# I79_020709 (Heterogeneous nuclear ribonucleoprotein K) in Cricetulus griseus

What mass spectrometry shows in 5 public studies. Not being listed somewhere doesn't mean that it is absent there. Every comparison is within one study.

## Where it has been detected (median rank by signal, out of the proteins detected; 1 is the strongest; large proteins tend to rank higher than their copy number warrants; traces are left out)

* CHO-K1 cells — no. 59 of 4400 (3 studies, 58 to 140)
* CHO-K1GS cells — no. 67 of 4700 (1 study)

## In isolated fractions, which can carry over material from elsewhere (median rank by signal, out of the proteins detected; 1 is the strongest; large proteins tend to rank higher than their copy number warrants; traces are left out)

* CHO cells, subcellular fractions pooled — no. 71 of 4600 (1 study)
* CHO cells, culture medium — no. 210 of 1400 (1 study)